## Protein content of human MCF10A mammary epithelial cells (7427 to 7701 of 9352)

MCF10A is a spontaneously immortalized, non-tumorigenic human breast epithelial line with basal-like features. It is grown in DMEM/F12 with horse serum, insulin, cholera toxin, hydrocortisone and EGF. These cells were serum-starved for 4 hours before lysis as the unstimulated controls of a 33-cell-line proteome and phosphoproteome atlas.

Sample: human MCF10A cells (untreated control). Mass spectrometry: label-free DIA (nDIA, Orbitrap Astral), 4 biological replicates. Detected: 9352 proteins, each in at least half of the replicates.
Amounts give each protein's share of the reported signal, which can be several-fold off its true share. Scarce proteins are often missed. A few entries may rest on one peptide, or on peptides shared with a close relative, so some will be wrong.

| rank | gene | name | amount (ppm) | detected in |
| --- | --- | --- | --- | --- |
| 7427 | SKAP2 | Src kinase-associated phosphoprotein 2 | 4.8 | 4/4 |
| 7428 | NCOA4 | Nuclear receptor coactivator 4 | 4.8 | 4/4 |
| 7429 | TFPI | Tissue factor pathway inhibitor | 4.8 | 4/4 |
| 7430 | TRMT13 | tRNA:m(4)X modification enzyme TRM13 homolog | 4.8 | 4/4 |
| 7431 | TIMM17A | Mitochondrial import inner membrane translocase subunit Tim17-A | 4.8 | 4/4 |
| 7432 | IFT88 | Intraflagellar transport protein 88 homolog | 4.8 | 4/4 |
| 7433 | AP5S1 | AP-5 complex subunit sigma-1 | 4.7 | 4/4 |
| 7434 | NRBP2 | Nuclear receptor-binding protein 2 | 4.7 | 4/4 |
| 7435 | CEP135 | Centrosomal protein of 135 kDa | 4.7 | 4/4 |
| 7436 | USP38 | Ubiquitin carboxyl-terminal hydrolase 38 | 4.7 | 4/4 |
| 7437 | KIF20B | Kinesin-like protein KIF20B | 4.7 | 4/4 |
| 7438 | ZHX2 | Zinc fingers and homeoboxes protein 2 | 4.7 | 4/4 |
| 7439 | TEAD3 | Transcriptional enhancer factor TEF-5 | 4.7 | 4/4 |
| 7440 | PRR11 | Proline-rich protein 11 | 4.7 | 4/4 |
| 7441 | RHBDD3 | Rhomboid domain-containing protein 3 | 4.7 | 2/4 |
| 7442 | FOSL1 | Fos-related antigen 1 | 4.7 | 3/4 |
| 7443 | TMEM243 | Transmembrane protein 243 | 4.7 | 4/4 |
| 7444 | SCNN1G | Epithelial sodium channel subunit gamma | 4.7 | 4/4 |
| 7445 | RASSF8 | Ras association domain-containing protein 8 | 4.7 | 4/4 |
| 7446 | CDC42EP5 | Cdc42 effector protein 5 | 4.7 | 4/4 |
| 7447 | MOB3B | MOB kinase activator 3B | 4.7 | 4/4 |
| 7448 | PRR12 | Proline-rich protein 12 | 4.7 | 4/4 |
| 7449 | GTPBP2 | GTP-binding protein 2 | 4.7 | 4/4 |
| 7450 | WRN | Bifunctional 3'-5' exonuclease/ATP-dependent helicase WRN | 4.7 | 4/4 |
| 7451 | SMPD1 | Sphingomyelin phosphodiesterase | 4.7 | 4/4 |
| 7452 | PARP10 | Protein mono-ADP-ribosyltransferase PARP10 | 4.7 | 4/4 |
| 7453 | CMTM4 | CKLF-like MARVEL transmembrane domain-containing protein 4 | 4.7 | 4/4 |
| 7454 | TLCD1 | TLC domain-containing protein 1 | 4.7 | 4/4 |
| 7455 | TIAM1 | Rho guanine nucleotide exchange factor TIAM1 | 4.7 | 4/4 |
| 7456 | FCHSD1 | F-BAR and double SH3 domains protein 1 | 4.7 | 4/4 |
| 7457 | XRCC3 | DNA repair protein XRCC3 | 4.7 | 4/4 |
| 7458 | NEU3 | Sialidase-3 | 4.7 | 4/4 |
| 7459 | TRPS1 | Zinc finger transcription factor Trps1 | 4.7 | 4/4 |
| 7460 | SYNPO | Synaptopodin | 4.7 | 4/4 |
| 7461 | NCKAP1L | Nck-associated protein 1-like | 4.7 | 4/4 |
| 7462 | METTL9 | Protein-L-histidine N-pros-methyltransferase | 4.7 | 4/4 |
| 7463 | ENG | Endoglin | 4.7 | 4/4 |
| 7464 | CKLF | Chemokine-like factor | 4.7 | 4/4 |
| 7465 | TRAF3 | TNF receptor-associated factor 3 | 4.7 | 4/4 |
| 7466 | SLC6A9 | Sodium- and chloride-dependent glycine transporter 1 | 4.7 | 4/4 |
| 7467 | PXYLP1 | 2-phosphoxylose phosphatase 1 | 4.7 | 4/4 |
| 7468 | NEK1 | Serine/threonine-protein kinase Nek1 | 4.7 | 4/4 |
| 7469 | PRKCQ | Protein kinase C theta type | 4.7 | 4/4 |
| 7470 | GLCE | D-glucuronyl C5-epimerase | 4.7 | 4/4 |
| 7471 | PRAMEF17 | PRAME family member 17 | 4.7 | 4/4 |
| 7472 | ERRFI1 | ERBB receptor feedback inhibitor 1 | 4.7 | 4/4 |
| 7473 | SLC9A6 | Sodium/hydrogen exchanger 6 | 4.7 | 4/4 |
| 7474 | PLLP | Plasmolipin | 4.6 | 4/4 |
| 7475 | MTNAP1 | Mitochondrial nucleoid-associated protein 1 | 4.6 | 4/4 |
| 7476 | SPTA1 | Spectrin alpha chain, erythrocytic 1 | 4.6 | 4/4 |
| 7477 | SNX25 | Sorting nexin-25 | 4.6 | 4/4 |
| 7478 | FRA10AC1 | Protein FRA10AC1 | 4.6 | 4/4 |
| 7479 | CAMKK1 | Calcium/calmodulin-dependent protein kinase kinase 1 | 4.6 | 4/4 |
| 7480 | AUTS2 | Autism susceptibility gene 2 protein | 4.6 | 4/4 |
| 7481 | CFB | Complement factor B | 4.6 | 4/4 |
| 7482 | FANCB | Fanconi anemia group B protein | 4.6 | 3/4 |
| 7483 | SELENOM | Selenoprotein M | 4.6 | 4/4 |
| 7484 | BARD1 | BRCA1-associated RING domain protein 1 | 4.6 | 4/4 |
| 7485 | ZKSCAN1 | Zinc finger protein with KRAB and SCAN domains 1 | 4.6 | 4/4 |
| 7486 | MAFG | Transcription factor MafG | 4.6 | 4/4 |
| 7487 | ALG14 | UDP-N-acetylglucosamine transferase subunit ALG14 | 4.6 | 4/4 |
| 7488 | BNC1 | Zinc finger protein basonuclin-1 | 4.6 | 4/4 |
| 7489 | IDUA | Alpha-L-iduronidase | 4.6 | 4/4 |
| 7490 | MILR1 | Allergin-1 | 4.6 | 4/4 |
| 7491 | PANK2 | Pantothenate kinase 2, mitochondrial | 4.6 | 4/4 |
| 7492 | INO80E | INO80 complex subunit E | 4.6 | 4/4 |
| 7493 | QSER1 | Glutamine and serine-rich protein 1 | 4.6 | 4/4 |
| 7494 | RGS12 | Regulator of G-protein signaling 12 | 4.6 | 4/4 |
| 7495 | MTERF1 | Transcription termination factor 1, mitochondrial | 4.6 | 4/4 |
| 7496 | LYPD3 | Ly6/PLAUR domain-containing protein 3 | 4.6 | 4/4 |
| 7497 | COX7B | Cytochrome c oxidase subunit 7B, mitochondrial | 4.6 | 4/4 |
| 7498 | SNX13 | Sorting nexin-13 | 4.6 | 4/4 |
| 7499 | RSPRY1 | RING finger and SPRY domain-containing protein 1 | 4.6 | 4/4 |
| 7500 | KLHL25 | Kelch-like protein 25 | 4.6 | 4/4 |
| 7501 | NEB | Nebulin | 4.6 | 4/4 |
| 7502 | DPY19L4 | Probable C-mannosyltransferase DPY19L4 | 4.6 | 4/4 |
| 7503 | KAT2A | Histone acetyltransferase KAT2A | 4.6 | 4/4 |
| 7504 | S100A3 | Protein S100-A3 | 4.6 | 4/4 |
| 7505 | C3orf33 | Protein C3orf33 | 4.6 | 4/4 |
| 7506 | SMPD2 | Sphingomyelin phosphodiesterase 2 | 4.6 | 4/4 |
| 7507 | UBE3D | E3 ubiquitin-protein ligase E3D | 4.6 | 4/4 |
| 7508 | UBOX5 | RING finger protein 37 | 4.6 | 4/4 |
| 7509 | HDAC5 | Histone deacetylase 5 | 4.6 | 4/4 |
| 7510 | BLNK | B-cell linker protein | 4.6 | 4/4 |
| 7511 | TNFRSF12A | Tumor necrosis factor receptor superfamily member 12A | 4.6 | 3/4 |
| 7512 | SIN3B | Paired amphipathic helix protein Sin3b | 4.6 | 4/4 |
| 7513 | ATF2 | Cyclic AMP-dependent transcription factor ATF-2 | 4.6 | 4/4 |
| 7514 | RNPC3 | RNA-binding region-containing protein 3 | 4.6 | 4/4 |
| 7515 | UNC13A | Protein unc-13 homolog A | 4.6 | 4/4 |
| 7516 | SAMD4A | Protein Smaug homolog 1 | 4.5 | 4/4 |
| 7517 | TMEM184C | Transmembrane protein 184C | 4.5 | 4/4 |
| 7518 | FAM222B | Protein FAM222B | 4.5 | 4/4 |
| 7519 | GPRIN1 | G protein-regulated inducer of neurite outgrowth 1 | 4.5 | 4/4 |
| 7520 | FOXP4 | Forkhead box protein P4 | 4.5 | 4/4 |
| 7521 | ZNF462 | Zinc finger protein 462 | 4.5 | 4/4 |
| 7522 | CRLS1 | Cardiolipin synthase (CMP-forming) | 4.5 | 4/4 |
| 7523 | CASP9 | Caspase-9 | 4.5 | 4/4 |
| 7524 | APH1B | Gamma-secretase subunit APH-1B | 4.5 | 4/4 |
| 7525 | PDE7A | High affinity 3',5'-cyclic-AMP phosphodiesterase 7A | 4.5 | 4/4 |
| 7526 | TMEM185B | Transmembrane protein 185B | 4.5 | 4/4 |
| 7527 | ACVR2A | Activin receptor type-2A | 4.5 | 4/4 |
| 7528 | JRKL | Jerky protein homolog-like | 4.5 | 4/4 |
| 7529 | NIPAL4 | Magnesium transporter NIPA4 | 4.5 | 4/4 |
| 7530 | CHDH | Choline dehydrogenase, mitochondrial | 4.5 | 4/4 |
| 7531 | CACHD1 | VWFA and cache domain-containing protein 1 | 4.5 | 4/4 |
| 7532 | DUSP16 | Dual specificity protein phosphatase 16 | 4.5 | 4/4 |
| 7533 | TRAF3IP1 | TRAF3-interacting protein 1 | 4.5 | 4/4 |
| 7534 | EFNA5 | Ephrin-A5 | 4.5 | 4/4 |
| 7535 | TMEM63C | Osmosensitive cation channel TMEM63C | 4.5 | 4/4 |
| 7536 | WWC3 | Protein WWC3 | 4.5 | 4/4 |
| 7537 | NOS1AP | Carboxyl-terminal PDZ ligand of neuronal nitric oxide synthase protein | 4.5 | 4/4 |
| 7538 | MTMR4 | Phosphatidylinositol-3,5-bisphosphate 3-phosphatase MTMR4 | 4.5 | 4/4 |
| 7539 | RIT1 | GTP-binding protein Rit1 | 4.5 | 4/4 |
| 7540 | CCNL1 | Cyclin-L1 | 4.5 | 4/4 |
| 7541 | PDE4A | 3',5'-cyclic-AMP phosphodiesterase 4A | 4.5 | 4/4 |
| 7542 | UBL3 | Ubiquitin-like protein 3 | 4.5 | 4/4 |
| 7543 | SHROOM1 | Protein Shroom1 | 4.5 | 4/4 |
| 7544 | JUN | Transcription factor Jun | 4.5 | 4/4 |
| 7545 | ETNK2 | Ethanolamine kinase 2 | 4.5 | 4/4 |
| 7546 | PRPF18 | Pre-mRNA-splicing factor 18 | 4.5 | 4/4 |
| 7547 | IFT122 | Intraflagellar transport protein 122 homolog | 4.4 | 4/4 |
| 7548 | PIP5K1C | Phosphatidylinositol 4-phosphate 5-kinase type-1 gamma | 4.4 | 4/4 |
| 7549 | CCP110 | Centriolar coiled-coil protein of 110 kDa | 4.4 | 4/4 |
| 7550 | TLK1 | Serine/threonine-protein kinase tousled-like 1 | 4.4 | 4/4 |
| 7551 | MAN2B2 | Epididymis-specific alpha-mannosidase | 4.4 | 4/4 |
| 7552 | DEAF1 | Deformed epidermal autoregulatory factor 1 homolog | 4.4 | 4/4 |
| 7553 | ZBTB33 | Transcriptional regulator Kaiso | 4.4 | 4/4 |
| 7554 | COA1 | Cytochrome c oxidase assembly factor 1 homolog | 4.4 | 4/4 |
| 7555 | BCL2L2 | Bcl-2-like protein 2 | 4.4 | 4/4 |
| 7556 | MAGI3 | Membrane-associated guanylate kinase, WW and PDZ domain-containing protein 3 | 4.4 | 4/4 |
| 7557 | SNRNP48 | U11/U12 small nuclear ribonucleoprotein 48 kDa protein | 4.4 | 4/4 |
| 7558 | RAD1 | Cell cycle checkpoint protein RAD1 | 4.4 | 4/4 |
| 7559 | CPNE4 | Copine-4 | 4.4 | 4/4 |
| 7560 | ITFG2 | KICSTOR complex protein ITFG2 | 4.4 | 4/4 |
| 7561 | RLF | Zinc finger protein Rlf | 4.4 | 4/4 |
| 7562 | TMEM184A | Transmembrane protein 184A | 4.4 | 4/4 |
| 7563 | TBC1D7 | TBC1 domain family member 7 | 4.4 | 4/4 |
| 7564 | FANCD2 | Fanconi anemia group D2 protein | 4.4 | 4/4 |
| 7565 | HSD11B2 | 11-beta-hydroxysteroid dehydrogenase type 2 | 4.4 | 4/4 |
| 7566 | PBX3 | Pre-B-cell leukemia transcription factor 3 | 4.4 | 4/4 |
| 7567 | PLCH2 | 1-phosphatidylinositol 4,5-bisphosphate phosphodiesterase eta-2 | 4.4 | 4/4 |
| 7568 | TRAF7 | E3 ubiquitin-protein ligase TRAF7 | 4.4 | 4/4 |
| 7569 | NFX1 | Transcriptional repressor NF-X1 | 4.4 | 4/4 |
| 7570 | RFTN1 | Raftlin | 4.4 | 4/4 |
| 7571 | MFSD5 | Molybdate-anion transporter | 4.4 | 4/4 |
| 7572 | LENG1 | Leukocyte receptor cluster member 1 | 4.4 | 4/4 |
| 7573 | XPR1 | Solute carrier family 53 member 1 | 4.4 | 4/4 |
| 7574 | CENPX | Centromere protein X | 4.4 | 4/4 |
| 7575 | TM2D3 | TM2 domain-containing protein 3 | 4.4 | 4/4 |
| 7576 | BBS2 | BBSome complex member BBS2 | 4.4 | 4/4 |
| 7577 | TRPC4AP | Short transient receptor potential channel 4-associated protein | 4.4 | 4/4 |
| 7578 | ALKBH8 | tRNA (carboxymethyluridine(34)-5-O)-methyltransferase ALKBH8 | 4.4 | 4/4 |
| 7579 | ZNF511 | Zinc finger protein 511 | 4.4 | 4/4 |
| 7580 | MCTP2 | Multiple C2 and transmembrane domain-containing protein 2 | 4.4 | 4/4 |
| 7581 | DGKQ | Diacylglycerol kinase theta | 4.4 | 4/4 |
| 7582 | AREG | Amphiregulin | 4.4 | 4/4 |
| 7583 | MLLT6 | Protein AF-17 | 4.4 | 4/4 |
| 7584 | MUL1 | Mitochondrial ubiquitin ligase activator of NFKB 1 | 4.3 | 4/4 |
| 7585 | SULT1B1 | Sulfotransferase 1B1 | 4.3 | 4/4 |
| 7586 | DCAF8L2 | DDB1- and CUL4-associated factor 8-like protein 2 | 4.3 | 4/4 |
| 7587 | MAML2 | Mastermind-like protein 2 | 4.3 | 4/4 |
| 7588 | SOS2 | Son of sevenless homolog 2 | 4.3 | 4/4 |
| 7589 | CITED4 | Cbp/p300-interacting transactivator 4 | 4.3 | 4/4 |
| 7590 | SFT2D1 | Vesicle transport protein SFT2A | 4.3 | 4/4 |
| 7591 | FADS3 | Fatty acid desaturase 3 | 4.3 | 4/4 |
| 7592 | MTRF1 | Peptide chain release factor 1, mitochondrial | 4.3 | 4/4 |
| 7593 | TAX1BP1 | Tax1-binding protein 1 | 4.3 | 4/4 |
| 7594 | R3HDM2 | R3H domain-containing protein 2 | 4.3 | 4/4 |
| 7595 | DENND2D | DENN domain-containing protein 2D | 4.3 | 4/4 |
| 7596 | HERPUD1 | Homocysteine-responsive endoplasmic reticulum-resident ubiquitin-like domain member 1 protein | 4.3 | 4/4 |
| 7597 | KDM8 | Bifunctional peptidase and arginyl-hydroxylase JMJD5 | 4.3 | 4/4 |
| 7598 | CNIH1 | Protein cornichon homolog 1 | 4.3 | 4/4 |
| 7599 | KLF16 | Krueppel-like factor 16 | 4.3 | 4/4 |
| 7600 | UQCC4 | Ubiquinol-cytochrome c reductase complex assembly factor 4 | 4.3 | 4/4 |
| 7601 | ANXA9 | Annexin A9 | 4.3 | 4/4 |
| 7602 | FBXO11 | F-box only protein 11 | 4.3 | 4/4 |
| 7603 | NTAQ1 | Protein N-terminal glutamine amidohydrolase | 4.3 | 4/4 |
| 7604 | CHD9 | Chromodomain-helicase-DNA-binding protein 9 | 4.3 | 4/4 |
| 7605 | OBSL1 | Obscurin-like protein 1 | 4.3 | 4/4 |
| 7606 | WDCP | WD repeat and coiled-coil-containing protein | 4.3 | 4/4 |
| 7607 | RBL2 | Retinoblastoma-like protein 2 | 4.3 | 4/4 |
| 7608 | ALPP | Alkaline phosphatase, placental type | 4.3 | 4/4 |
| 7609 | CENPM | Centromere protein M | 4.3 | 4/4 |
| 7610 | ST6GAL1 | Beta-galactoside alpha-2,6-sialyltransferase 1 | 4.3 | 4/4 |
| 7611 | OSTM1 | Osteopetrosis-associated transmembrane protein 1 | 4.3 | 4/4 |
| 7612 | MLXIP | MLX-interacting protein | 4.3 | 4/4 |
| 7613 | CKAP2L | Cytoskeleton-associated protein 2-like | 4.3 | 4/4 |
| 7614 | CCDC28A | Coiled-coil domain-containing protein 28A | 4.3 | 4/4 |
| 7615 | FBXL15 | F-box/LRR-repeat protein 15 | 4.3 | 4/4 |
| 7616 | DUSP22 | Dual specificity protein phosphatase 22 | 4.3 | 4/4 |
| 7617 | TPST2 | Protein-tyrosine sulfotransferase 2 | 4.3 | 4/4 |
| 7618 | AGPAT4 | 1-acyl-sn-glycerol-3-phosphate acyltransferase delta | 4.3 | 4/4 |
| 7619 | FAM118B | Protein FAM118B | 4.3 | 4/4 |
| 7620 | CPEB4 | Cytoplasmic polyadenylation element-binding protein 4 | 4.3 | 4/4 |
| 7621 | JPH1 | Junctophilin-1 | 4.3 | 4/4 |
| 7622 | SLC8B1 | Mitochondrial sodium/calcium exchanger protein | 4.3 | 4/4 |
| 7623 | TRERF1 | Transcriptional-regulating factor 1 | 4.3 | 4/4 |
| 7624 | PEX26 | Peroxisome assembly protein 26 | 4.3 | 4/4 |
| 7625 | CAMK2B | Calcium/calmodulin-dependent protein kinase type II subunit beta | 4.3 | 4/4 |
| 7626 | SHB | SH2 domain-containing adapter protein B | 4.3 | 4/4 |
| 7627 | GBP4 | Guanylate-binding protein 4 | 4.3 | 4/4 |
| 7628 | BTBD9 | BTB/POZ domain-containing protein 9 | 4.3 | 4/4 |
| 7629 | NCOA2 | Nuclear receptor coactivator 2 | 4.3 | 4/4 |
| 7630 | MIF4GD | MIF4G domain-containing protein | 4.3 | 4/4 |
| 7631 | CKS2 | Cyclin-dependent kinases regulatory subunit 2 | 4.3 | 4/4 |
| 7632 | EVI5 | Ecotropic viral integration site 5 protein homolog | 4.3 | 4/4 |
| 7633 | CPLX1 | Complexin-1 | 4.2 | 4/4 |
| 7634 | ST3GAL1 | CMP-N-acetylneuraminate-beta-galactosamide-alpha-2,3-sialyltransferase 1 | 4.2 | 4/4 |
| 7635 | SCML2 | Sex comb on midleg-like protein 2 | 4.2 | 4/4 |
| 7636 | MMP15 | Matrix metalloproteinase-15 | 4.2 | 3/4 |
| 7637 | PKMYT1 | Membrane-associated tyrosine- and threonine-specific cdc2-inhibitory kinase | 4.2 | 4/4 |
| 7638 | MCRIP2 | MAPK regulated corepressor interacting protein 2 | 4.2 | 4/4 |
| 7639 | FBRS | Probable fibrosin-1 | 4.2 | 4/4 |
| 7640 | RASSF3 | Ras association domain-containing protein 3 | 4.2 | 4/4 |
| 7641 | TAF1 | Transcription initiation factor TFIID subunit 1 | 4.2 | 4/4 |
| 7642 | KAT5 | Histone acetyltransferase KAT5 | 4.2 | 4/4 |
| 7643 | MAP3K21 | Mitogen-activated protein kinase kinase kinase 21 | 4.2 | 4/4 |
| 7644 | STRIP2 | Striatin-interacting protein 2 | 4.2 | 4/4 |
| 7645 | IFIT1 | Antiviral innate immune response effector IFIT1 | 4.2 | 4/4 |
| 7646 | STRADA | STE20-related kinase adapter protein alpha | 4.2 | 4/4 |
| 7647 | IL6ST | Interleukin-6 receptor subunit beta | 4.2 | 4/4 |
| 7648 | SEPTIN5 | Septin-5 | 4.2 | 4/4 |
| 7649 | FAM219B | Protein FAM219B | 4.2 | 4/4 |
| 7650 | PKP1 | Plakophilin-1 | 4.2 | 4/4 |
| 7651 | DGKH | Diacylglycerol kinase eta | 4.2 | 4/4 |
| 7652 | ACVR1 | Activin receptor type-1 | 4.2 | 4/4 |
| 7653 | TCTN3 | Tectonic-3 | 4.2 | 4/4 |
| 7654 | ATRIP | ATR-interacting protein | 4.2 | 4/4 |
| 7655 | DCP1B | mRNA-decapping enzyme 1B | 4.2 | 4/4 |
| 7656 | TRAPPC6A | Trafficking protein particle complex subunit 6A | 4.2 | 4/4 |
| 7657 | GK5 | Glycerol kinase 5 | 4.2 | 4/4 |
| 7658 | GRAMD1C | Protein Aster-C | 4.2 | 4/4 |
| 7659 | PGBD3 | PiggyBac transposable element-derived protein 3 | 4.2 | 4/4 |
| 7660 | ZNF316 | Zinc finger protein 316 | 4.2 | 4/4 |
| 7661 | GPSM2 | G-protein-signaling modulator 2 | 4.2 | 4/4 |
| 7662 | UNC13C | Protein unc-13 homolog C | 4.2 | 4/4 |
| 7663 | GLRX2 | Glutaredoxin-2, mitochondrial | 4.2 | 4/4 |
| 7664 | SYBU | Syntabulin | 4.2 | 4/4 |
| 7665 | NUDT18 | 8-oxo-dGDP phosphatase NUDT18 | 4.2 | 4/4 |
| 7666 | ADARB1 | Double-stranded RNA-specific editase 1 | 4.2 | 4/4 |
| 7667 | ARMC5 | Armadillo repeat-containing protein 5 | 4.1 | 4/4 |
| 7668 | INO80B | INO80 complex subunit B | 4.1 | 4/4 |
| 7669 | RARG | Retinoic acid receptor gamma | 4.1 | 4/4 |
| 7670 | LMBRD1 | Lysosomal cobalamin transport escort protein LMBD1 | 4.1 | 4/4 |
| 7671 | PRKD3 | Serine/threonine-protein kinase D3 | 4.1 | 4/4 |
| 7672 | BLZF1 | Golgin-45 | 4.1 | 4/4 |
| 7673 | FBXW11 | F-box/WD repeat-containing protein 11 | 4.1 | 4/4 |
| 7674 | ITM2C | Integral membrane protein 2C | 4.1 | 4/4 |
| 7675 | COX10 | Protoheme IX farnesyltransferase, mitochondrial | 4.1 | 4/4 |
| 7676 | ZBED6 | Zinc finger BED domain-containing protein 6 | 4.1 | 4/4 |
| 7677 | CPTP | Ceramide-1-phosphate transfer protein | 4.1 | 4/4 |
| 7678 | TTC33 | Tetratricopeptide repeat protein 33 | 4.1 | 4/4 |
| 7679 | VGLL4 | Transcription cofactor vestigial-like protein 4 | 4.1 | 4/4 |
| 7680 | TFCP2L1 | Transcription factor CP2-like protein 1 | 4.1 | 4/4 |
| 7681 | GPBP1L1 | Vasculin-like protein 1 | 4.1 | 4/4 |
| 7682 | ARSA | Arylsulfatase A | 4.1 | 4/4 |
| 7683 | BTN2A2 | Butyrophilin subfamily 2 member A2 | 4.1 | 4/4 |
| 7684 | LNX2 | Ligand of Numb protein X 2 | 4.1 | 4/4 |
| 7685 | MAN2A2 | Alpha-mannosidase 2x | 4.1 | 4/4 |
| 7686 | LIMK1 | LIM domain kinase 1 | 4.1 | 4/4 |
| 7687 | GDPGP1 | GDP-D-glucose phosphorylase 1 | 4.1 | 4/4 |
| 7688 | TMCO4 | Transmembrane and coiled-coil domain-containing protein 4 | 4.1 | 4/4 |
| 7689 | EPC1 | Enhancer of polycomb homolog 1 | 4.1 | 4/4 |
| 7690 | SIPA1L2 | Signal-induced proliferation-associated 1-like protein 2 | 4.1 | 4/4 |
| 7691 | MRAS | Ras-related protein M-Ras | 4.1 | 4/4 |
| 7692 | CDKN1C | Cyclin-dependent kinase inhibitor 1C | 4.1 | 4/4 |
| 7693 | RAD51C | DNA repair protein RAD51 homolog 3 | 4.1 | 4/4 |
| 7694 | FURIN | Furin | 4.1 | 4/4 |
| 7695 | CEACAM6 | Cell adhesion molecule CEACAM6 | 4.1 | 4/4 |
| 7696 | MSX2 | Homeobox protein MSX-2 | 4.1 | 4/4 |
| 7697 | EXT1 | Exostosin-1 | 4.1 | 4/4 |
| 7698 | PDZK1IP1 | PDZK1-interacting protein 1 | 4.1 | 4/4 |
| 7699 | CRACDL | CRACD-like protein | 4.1 | 4/4 |
| 7700 | METTL21A | Protein N-lysine methyltransferase METTL21A | 4.1 | 4/4 |
| 7701 | METTL2A | tRNA N(3)-cytidine methyltransferase METTL2A | 4.1 | 4/4 |